**PALM2, PALM2-AKAP2 fusion in Sus scrofa**

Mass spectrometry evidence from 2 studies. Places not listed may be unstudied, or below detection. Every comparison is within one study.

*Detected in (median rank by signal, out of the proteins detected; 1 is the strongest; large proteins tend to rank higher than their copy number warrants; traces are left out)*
- granulosa cells — no. 2200 of 4300 (1 study)
- right atrium — no. 3500 of 5200 (1 study)
- left atrium — no. 3500 of 5200 (1 study)
- left ventricle — no. 3400 of 5000 (1 study)